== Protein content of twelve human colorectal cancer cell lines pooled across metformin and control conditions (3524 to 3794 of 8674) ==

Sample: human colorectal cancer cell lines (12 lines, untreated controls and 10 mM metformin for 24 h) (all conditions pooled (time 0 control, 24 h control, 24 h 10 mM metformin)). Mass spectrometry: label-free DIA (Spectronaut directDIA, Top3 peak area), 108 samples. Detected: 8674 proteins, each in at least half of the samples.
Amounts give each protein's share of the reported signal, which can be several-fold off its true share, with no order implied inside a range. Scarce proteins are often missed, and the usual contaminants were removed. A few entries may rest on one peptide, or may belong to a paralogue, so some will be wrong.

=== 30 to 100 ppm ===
Gene	Accession	Protein
AAMDC	Q9H7C9	Mth938 domain-containing protein
AARSD1	Q9BTE6	Alanyl-tRNA editing protein Aarsd1
ABI2	Q9NYB9	Abl interactor 2
ABT1	Q9ULW3	Activator of basal transcription 1
AFTPH	Q6ULP2	Aftiphilin
ALG2	Q9H553	Alpha-1,3/1,6-mannosyltransferase ALG2
ALG3	Q92685	Dol-P-Man:Man(5)GlcNAc(2)-PP-Dol alpha-1,3-mannosyltransferase
ALPG	P10696	Alkaline phosphatase, germ cell type
ANAPC7	Q9UJX3	Anaphase-promoting complex subunit 7
ANKRD17	O75179	Ankyrin repeat domain-containing protein 17
ANKRD61	A6NGH8	Ankyrin repeat domain-containing protein 61
ANKZF1	Q9H8Y5	tRNA endonuclease ANKZF1
ANLN	Q9NQW6	Anillin
AP1S2	P56377	AP-1 complex subunit sigma-2
APLP2	Q06481	Amyloid beta precursor like protein 2
APOBEC3C	Q9NRW3	DNA dC->dU-editing enzyme APOBEC-3C
APOOL	Q6UXV4	MICOS complex subunit MIC27
APPL2	Q8NEU8	DCC-interacting protein 13-beta
ARFGEF1	Q9Y6D6	Brefeldin A-inhibited guanine nucleotide-exchange protein 1
ARHGAP12	Q8IWW6	Rho GTPase-activating protein 12
ARMC1	Q9NVT9	Armadillo repeat-containing protein 1
ARMCX3	Q9UH62	Armadillo repeat-containing X-linked protein 3
ASCC1	Q8N9N2	Activating signal cointegrator 1 complex subunit 1
ATG13	O75143	Autophagy-related protein 13
ATG16L1	Q676U5	Autophagy-related protein 16-1
ATP6V1G1	O75348	V-type proton ATPase subunit G 1
ATPAF2	Q8N5M1	ATP synthase mitochondrial F1 complex assembly factor 2
BAG1	Q99933	BAG family molecular chaperone regulator 1
BAG3	O95817	BAG family molecular chaperone regulator 3
BCAR1	P56945	Breast cancer anti-estrogen resistance protein 1
BCKDHB	P21953	2-oxoisovalerate dehydrogenase subunit beta, mitochondrial
BCL7C	Q8WUZ0	B-cell CLL/lymphoma 7 protein family member C
BCS1L	Q9Y276	Mitochondrial chaperone BCS1
BRD2	P25440	Bromodomain-containing protein 2
BROX	Q5VW32	BRO1 domain-containing protein BROX
C1D	Q13901	Nuclear nucleic acid-binding protein C1D
C1orf198	Q9H425	Uncharacterized protein C1orf198
CAAP1	Q9H8G2	Caspase activity and apoptosis inhibitor 1
CANT1	Q8WVQ1	Soluble calcium-activated nucleotidase 1
CASP4	P49662	Caspase-4
CCDC175	P0C221	Coiled-coil domain-containing protein 175
CCZ1B/CCZ1	P86790	Vacuolar fusion protein CCZ1 homolog B
CD58	P19256	Lymphocyte function-associated antigen 3
CDH3	P22223	Cadherin-3
CDS2	O95674	Phosphatidate cytidylyltransferase 2
CDX2	Q99626	Homeobox protein CDX-2
CEBPB	P17676	CCAAT/enhancer-binding protein beta
CHCHD6	Q9BRQ6	MICOS complex subunit MIC25
CNOT11	Q9UKZ1	CCR4-NOT transcription complex subunit 11
COA6	Q5JTJ3	Cytochrome c oxidase assembly factor 6 homolog
COG8	Q96MW5	Conserved oligomeric Golgi complex subunit 8
COLGALT2	Q8IYK4	Procollagen galactosyltransferase 2
COMMD5	Q9GZQ3	COMM domain-containing protein 5
COPS7A	Q9UBW8	COP9 signalosome complex subunit 7a
COQ3	Q9NZJ6	Ubiquinone biosynthesis O-methyltransferase, mitochondrial
COX7A2L	O14548	Cytochrome c oxidase subunit 7A2-like, mitochondrial
CSNK1D	P48730	Casein kinase I isoform delta
CSTF2T	Q9H0L4	Cleavage stimulation factor subunit 2 tau variant
CTSL	P07711	Procathepsin L
CUL4A	Q13619	Cullin-4A
CYP51A1	Q16850	Lanosterol 14-alpha demethylase
DBR1	Q9UK59	Lariat debranching enzyme
DCAF8	Q5TAQ9	DDB1- and CUL4-associated factor 8
DCK	P27707	Deoxycytidine kinase
DDC	P20711	Aromatic-L-amino-acid decarboxylase
DDX24	Q9GZR7	ATP-dependent RNA helicase DDX24
DDX55	Q8NHQ9	ATP-dependent RNA helicase DDX55
DHODH	Q02127	Dihydroorotate dehydrogenase (quinone), mitochondrial
DHRS11	Q6UWP2	Dehydrogenase/reductase SDR family member 11
DHX38	Q92620	Pre-mRNA-splicing factor ATP-dependent RNA helicase PRP16
DHX57	Q6P158	Putative ATP-dependent RNA helicase DHX57
DMAC1	Q96GE9	Distal membrane-arm assembly complex protein 1
DNAJC13	O75165	DnaJ homolog subfamily C member 13
DNLZ	Q5SXM8	DNL-type zinc finger protein
DNMT1	P26358	DNA (cytosine-5)-methyltransferase 1
DPP7	Q9UHL4	Dipeptidyl peptidase 2
DYSF	O75923	Dysferlin
EED	O75530	Polycomb protein EED
EHMT1	Q9H9B1	Histone-lysine N-methyltransferase EHMT1
ELF1	P32519	ETS-related transcription factor Elf-1
ELP3	Q9H9T3	Elongator complex protein 3
EPN1	Q9Y6I3	Epsin-1
EXOC6	Q8TAG9	Exocyst complex component 6
EXOC8	Q8IYI6	Exocyst complex component 8
EXOSC10	Q01780	Exosome complex component 10
FADS2	O95864	Acyl-CoA 6-desaturase
FAM118B	Q9BPY3	Protein FAM118B
FBLIM1	Q8WUP2	Filamin-binding LIM protein 1
FKBP5	Q13451	Peptidyl-prolyl cis-trans isomerase FKBP5
FLOT2	Q14254	Flotillin-2
FLYWCH1	Q4VC44	FLYWCH-type zinc finger-containing protein 1
FN1	P02751	Fibronectin
FOLR1	P15328	Folate receptor alpha
FOXK2	Q01167	Forkhead box protein K2
GAN	Q9H2C0	Gigaxonin
GCHFR	P30047	GTP cyclohydrolase 1 feedback regulatory protein
GEMIN4	P57678	Gem-associated protein 4
GEMIN6	Q8WXD5	Gem-associated protein 6
GGA1	Q9UJY5	ADP-ribosylation factor-binding protein GGA1
GNG5	P63218	Guanine nucleotide-binding protein G(I)/G(S)/G(O) subunit gamma-5
GOLGA7	Q7Z5G4	Golgin subfamily A member 7
GOLM2	Q6P4E1	Protein GOLM2
GOLPH3L	Q9H4A5	Golgi phosphoprotein 3-like
GOSR1	O95249	Golgi SNAP receptor complex member 1
GPX2	P18283	Glutathione peroxidase 2
GRAMD1B	Q3KR37	Protein Aster-B
GRIP2	Q9C0E4	Glutamate receptor-interacting protein 2
GSDMB	Q8TAX9	Gasdermin-B
GTF3C5	Q9Y5Q8	General transcription factor 3C polypeptide 5
HIP1R	O75146	Huntingtin-interacting protein 1-related protein
HPGD	P15428	15-hydroxyprostaglandin dehydrogenase [NAD(+)]
IDH3G	P51553	Isocitrate dehydrogenase [NAD] subunit gamma, mitochondrial
INCENP	Q9NQS7	Inner centromere protein
INPPL1	O15357	Phosphatidylinositol 3,4,5-trisphosphate 5-phosphatase 2
IQGAP2	Q13576	Ras GTPase-activating-like protein IQGAP2
IRF9	Q00978	Interferon regulatory factor 9
JAGN1	Q8N5M9	Protein jagunal homolog 1
JUNB	P17275	Transcription factor JunB
KDM5C	P41229	Lysine-specific demethylase 5C
KIF2C	Q99661	Kinesin-like protein KIF2C
KRI1	Q8N9T8	Protein KRI1 homolog
LAMA3	Q16787	Laminin subunit alpha-3
LAMC2	Q13753	Laminin subunit gamma-2
LCMT1	Q9UIC8	Leucine carboxyl methyltransferase 1
LRWD1	Q9UFC0	Leucine-rich repeat and WD repeat-containing protein 1
LSG1	Q9H089	Large subunit GTPase 1 homolog
LUZP1	Q86V48	Leucine zipper protein 1
LY75	O60449	Lymphocyte antigen 75
LYPLAL1	Q5VWZ2	Lysophospholipase-like protein 1
MAD2L1BP	Q15013	MAD2L1-binding protein
MAP2K6	P52564	Dual specificity mitogen-activated protein kinase kinase 6
MAP4K4	O95819	Mitogen-activated protein kinase kinase kinase kinase 4
MAPKAPK3	Q16644	MAP kinase-activated protein kinase 3
MAX	P61244	Protein max
MED20	Q9H944	Mediator of RNA polymerase II transcription subunit 20
METTL14	Q9HCE5	N(6)-adenosine-methyltransferase non-catalytic subunit METTL14
MGA	Q8IWI9	MAX gene-associated protein
MGAT2	Q10469	Alpha-1,6-mannosyl-glycoprotein 2-beta-N-acetylglucosaminyltransferase
MIA3	Q5JRA6	Transport and Golgi organization protein 1 homolog
MICAL2	O94851	[F-actin]-monooxygenase MICAL2
MICALL1	Q8N3F8	MICAL-like protein 1
MLH1	P40692	DNA mismatch repair protein Mlh1
MOV10	Q9HCE1	Helicase MOV-10
MPC2	O95563	Mitochondrial pyruvate carrier 2
MRPL16	Q9NX20	Large ribosomal subunit protein uL16m
MRPL40	Q9NQ50	Large ribosomal subunit protein mL40
MRPS18C	Q9Y3D5	Small ribosomal subunit protein bS18m
MSRB2	Q9Y3D2	Methionine-R-sulfoxide reductase B2, mitochondrial
MTA1	Q13330	Metastasis-associated protein MTA1
MTIF2	P46199	Translation initiation factor IF-2, mitochondrial
MTOR	P42345	Serine/threonine-protein kinase mTOR
MVB12A	Q96EY5	Multivesicular body subunit 12A
MYO5A	Q9Y4I1	Unconventional myosin-Va
NAA35	Q5VZE5	N-alpha-acetyltransferase 35, NatC auxiliary subunit
NAPG	Q99747	Gamma-soluble NSF attachment protein
NAV3	Q8IVL0	Neuron navigator 3
NCEH1	Q6PIU2	Neutral cholesterol ester hydrolase 1
NCLN	Q969V3	BOS complex subunit NCLN
NOP16	Q9Y3C1	Nucleolar protein 16
NOP53	Q9NZM5	Ribosome biogenesis protein NOP53
NRP2	O60462	Neuropilin-2
OAS1	P00973	2'-5'-oligoadenylate synthase 1
OGDHL	Q9ULD0	2-oxoglutarate dehydrogenase-like, mitochondrial
OR6N2	Q8NGY6	Olfactory receptor 6N2
ORC2	Q13416	Origin recognition complex subunit 2
OSBP2	Q969R2	Oxysterol-binding protein 2
OSBPL6	Q9BZF3	Oxysterol-binding protein-related protein 6
OTUD6B	Q8N6M0	Deubiquitinase OTUD6B
PAK1IP1	Q9NWT1	p21-activated protein kinase-interacting protein 1
PALS2	Q9NZW5	Protein PALS2
PCM1	Q15154	Pericentriolar material 1 protein
PDCL3	Q9H2J4	Phosducin-like protein 3
PGM5	Q15124	Phosphoglucomutase-like protein 5
PHF10	Q8WUB8	PHD finger protein 10
PHF23	Q9BUL5	PHD finger protein 23
PHF6	Q8IWS0	PHD finger protein 6
PIAS2	O75928	E3 SUMO-protein ligase PIAS2
PIGT	Q969N2	GPI-anchor transamidase component PIGT
PIH1D1	Q9NWS0	PIH1 domain-containing protein 1
PIR	O00625	Pirin
PLOD1	Q02809	Procollagen-lysine,2-oxoglutarate 5-dioxygenase 1
PM20D2	Q8IYS1	Xaa-Arg dipeptidase
POLA2	Q14181	DNA polymerase alpha subunit B
POP5	Q969H6	Ribonuclease P/MRP protein subunit POP5
POU2F1	P14859	POU domain, class 2, transcription factor 1
PPP2R5C	Q13362	Serine/threonine-protein phosphatase 2A 56 kDa regulatory subunit gamma isoform
PPT1	P50897	Palmitoyl-protein thioesterase 1
PRKCA	P17252	Protein kinase C alpha type
PRKCD	Q05655	Protein kinase C delta type
PRSS8	Q16651	Prostasin
PSAPL1	Q6NUJ1	Proactivator polypeptide-like 1
PSMG2	Q969U7	Proteasome assembly chaperone 2
PTER	Q96BW5	N-acetyltaurine hydrolase
PYROXD2	Q8N2H3	Pyridine nucleotide-disulfide oxidoreductase domain-containing protein 2
QNG1	Q5T6V5	Queuosine 5'-phosphate N-glycosylase/hydrolase
QTRT2	Q9H974	Queuine tRNA-ribosyltransferase accessory subunit 2
RAB25	P57735	Ras-related protein Rab-25
RANBP9	Q96S59	Ran-binding protein 9
RASA2	Q15283	Ras GTPase-activating protein 2
RBM33	Q96EV2	RNA-binding protein 33
RBMS2	Q15434	RNA-binding motif, single-stranded-interacting protein 2
RHOT1	Q8IXI2	Mitochondrial Rho GTPase 1
RING1	Q06587	E3 ubiquitin-protein ligase RING1
RNF40	O75150	E3 ubiquitin-protein ligase BRE1B
RPRD1A	Q96P16	Regulation of nuclear pre-mRNA domain-containing protein 1A
RPS6KB1	P23443	Ribosomal protein S6 kinase beta-1
RWDD1	Q9H446	RWD domain-containing protein 1
RWDD4	Q6NW29	RWD domain-containing protein 4
SAAL1	Q96ER3	Protein SAAL1
SCAMP3	O14828	Secretory carrier-associated membrane protein 3
SCLY	Q96I15	Selenocysteine lyase
SCRN1	Q12765	Secernin-1
SDF2L1	Q9HCN8	Stromal cell-derived factor 2-like protein 1
SELENOF	O60613	Selenoprotein F
SH3GLB2	Q9NR46	Endophilin-B2
SH3KBP1	Q96B97	SH3 domain-containing kinase-binding protein 1
SLAIN2	Q9P270	SLAIN motif-containing protein 2
SLC38A5	Q8WUX1	Sodium-coupled neutral amino acid transporter 5
SMAD4	Q13485	Mothers against decapentaplegic homolog 4
SMYD5	Q6GMV2	Protein-lysine N-trimethyltransferase SMYD5
SNF8	Q96H20	Vacuolar-sorting protein SNF8
SNX17	Q15036	Sorting nexin-17
SORBS3	O60504	Vinexin
SPAG7	O75391	Sperm-associated antigen 7
SPATA13	Q96N96	Spermatogenesis-associated protein 13
STK10	O94804	Serine/threonine-protein kinase 10
STK38L	Q9Y2H1	Serine/threonine-protein kinase 38-like
STX3	Q13277	Syntaxin-3
STXBP1	P61764	Syntaxin-binding protein 1
STXBP5	Q5T5C0	Syntaxin-binding protein 5
SZRD1	Q7Z422	SUZ RNA-binding domain-containing
TAX1BP3	O14907	Tax1-binding protein 3
TBCC	Q15814	Tubulin-specific chaperone C
TELO2	Q9Y4R8	Telomere length regulation protein TEL2 homolog
THBS1	P07996	Thrombospondin-1
TIMMDC1	Q9NPL8	Complex I assembly factor TIMMDC1, mitochondrial
TMEM40	Q8WWA1	Transmembrane protein 40
TMEM9	Q9P0T7	Proton-transporting V-type ATPase complex assembly regulator TMEM9
TMPPE	Q6ZT21	Transmembrane protein with metallophosphoesterase domain
TOM1	O60784	Target of Myb1 membrane trafficking protein
TOR1A	O14656	Torsin-1A
TPM1	P09493	Tropomyosin alpha-1 chain
TRIM47	Q96LD4	E3 ubiquitin-protein ligase TRIM47
TRIP4	Q15650	Activating signal cointegrator 1
TRMT11	Q7Z4G4	tRNA (guanine(10)-N(2))-methyltransferase TRMT11
TSC22D2	O75157	TSC22 domain family protein 2
TUBGCP2	Q9BSJ2	Gamma-tubulin complex component 2
TUBGCP3	Q96CW5	Gamma-tubulin complex component 3
TYMP	P19971	Thymidine phosphorylase
UAP1L1	Q3KQV9	UDP-N-acetylhexosamine pyrophosphorylase-like protein 1
UBE2G2	P60604	Ubiquitin-conjugating enzyme E2 G2
UBE2L6	O14933	Ubiquitin/ISG15-conjugating enzyme E2 L6
UBQLN4	Q9NRR5	Ubiquilin-4
UBR7	Q8N806	Putative E3 ubiquitin-protein ligase UBR7
UQCC1	Q9NVA1	Ubiquinol-cytochrome c reductase complex assembly factor 1
UQCC2	Q9BRT2	Ubiquinol-cytochrome c reductase complex assembly factor 2
URI1	O94763	Unconventional prefoldin RPB5 interactor 1
USP9Y	O00507	Ubiquitin carboxyl-terminal hydrolase 9Y
VKORC1	Q9BQB6	Vitamin K epoxide reductase complex subunit 1
VPS33B	Q9H267	Vacuolar protein sorting-associated protein 33B
WAPL	Q7Z5K2	Wings apart-like protein homolog
WDR4	P57081	tRNA (guanine-N(7)-)-methyltransferase non-catalytic subunit WDR4
WRAP53	Q9BUR4	Telomerase Cajal body protein 1
WWC1	Q8IX03	Protein KIBRA
XAF1	Q6GPH4	XIAP-associated factor 1
YIPF5	Q969M3	Protein YIPF5
YIPF6	Q96EC8	Protein YIPF6
ZCRB1	Q8TBF4	Zinc finger CCHC-type and RNA-binding motif-containing protein 1
ZNF185	O15231	Zinc finger protein 185
ZNF598	Q86UK7	E3 ubiquitin-protein ligase ZNF598
ZNF610	Q8N9Z0	Zinc finger protein 610